## PC 17:0_20:2

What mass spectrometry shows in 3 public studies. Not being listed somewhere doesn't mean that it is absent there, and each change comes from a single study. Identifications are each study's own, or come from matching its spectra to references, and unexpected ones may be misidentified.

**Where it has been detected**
* skeletal muscle (Danio rerio)  1 study
* tongue (Homo sapiens)  1 study
* cultured cells (Mycoplasma mycoides)  1 study